**Arc (Activity-regulated cytoskeleton-associated protein), Mus musculus [Q9WV31]**

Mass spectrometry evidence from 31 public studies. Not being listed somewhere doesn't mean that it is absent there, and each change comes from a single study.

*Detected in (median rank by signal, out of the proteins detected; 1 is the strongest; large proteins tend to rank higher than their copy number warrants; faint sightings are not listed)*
- prefrontal cortex | #3200 of 6300 (2 studies, 3000 to 3400)
- cerebral cortex | #3500 of 6600 (5 studies, 1400 to 4500)
- hippocampus | #3700 of 6000 (7 studies, 3100 to 5700)
- striatum | #4500 of 8300 (2 studies, 3500 to 5500)
- brain | #4400 of 7200 (8 studies, middle half 2900 to 5000)
- liver | #6200 of 11000 (1 study)
- kidney | #6300 of 11000 (1 study)
- embryonic fibroblasts | #5800 of 8800 (1 study)
- primary neurons | #6000 of 9200 (1 study)

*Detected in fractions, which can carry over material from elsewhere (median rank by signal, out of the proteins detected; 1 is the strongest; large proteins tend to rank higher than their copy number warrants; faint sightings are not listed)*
- striatum synaptosomes, synaptosomes | #84 of 2500 (1 study)

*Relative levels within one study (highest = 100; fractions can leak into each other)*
- frontal cortex 100, hippocampus 54, olfactory bulb 37, striatum 33, down to tectum 19

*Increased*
- 4 weeks vs 1 week of age — brain of C57BL/6J mice — quantified only in 4 weeks (n=9)
- 6-AN/Cys@ZIF-8 (24 h) vs untreated — mouse Hepa1-6 hepatoma cells — quantified only in 6-AN/Cys@ZIF-8 (n=4)
- pilocarpine-induced status epilepticus vs mock treatment, both 24 h after, diazepam given to both — hippocampus of adult male C57BL/6N mice — 1.6-fold (n=4)

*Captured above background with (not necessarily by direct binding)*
- PSD95 turboID vs cytosolic turboID — streptavidin pull-downs of biotinylated proteins from mouse cortical neurons — 13-fold (n=2)
- PSD95 turboID vs no turboID — streptavidin pull-downs of biotinylated proteins from mouse cortical neurons — quantified only in PSD95 turboID (n=2)
- PSD95 intrabody-TurboID vs control TurboID, wild-type mice, 1 month — biotinylated proteins captured from hippocampal CA1 pyramidal neurons of mice — 15-fold (n=4)
- PSD95 intrabody-TurboID vs control TurboID, AppNL-G-F mice, 1 month — biotinylated proteins captured from hippocampal CA1 pyramidal neurons of mice — 8.4-fold (n=4)
- PSD95 intrabody-TurboID vs control TurboID, wild-type mice, 6 months — biotinylated proteins captured from hippocampal CA1 pyramidal neurons of mice — 9.5-fold (n=4)
- PSD95 intrabody-TurboID vs control TurboID, AppNL-G-F mice, 6 months — biotinylated proteins captured from hippocampal CA1 pyramidal neurons of mice — 11-fold (n=4); this study has 3 more such comparisons
- PSD95-FLAG pull-down vs no-FLAG control — anti-FLAG pull-downs from hippocampus of P150 mice — 180-fold (n=3)
- PSD-targeted TurboID vs no TurboID — streptavidin pull-downs from somatosensory cortex of Tlx3-Cre mice (layer 5 IT neurons) — quantified only in Tlx3 PSD (n=2)
- PSD-targeted TurboID vs cytoplasmic TurboID — streptavidin pull-downs from somatosensory cortex of Tlx3-Cre mice (layer 5 IT neurons) — quantified only in Tlx3 PSD (n=3)
- PSD-targeted TurboID vs no TurboID — streptavidin pull-downs from somatosensory cortex of Sim1-Cre mice (layer 5 PT neurons) — quantified only in Sim1 PSD (n=2)
- PSD-targeted TurboID vs cytoplasmic TurboID — streptavidin pull-downs from somatosensory cortex of Sim1-Cre mice (layer 5 PT neurons) — quantified only in Sim1 PSD (n=3)

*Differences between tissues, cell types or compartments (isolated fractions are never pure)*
- cerebellum vs frontal cortex — Mus musculus — 4-fold lower (n=8)
- kidney vs brain — Mus musculus — 1.7-fold lower (n=2)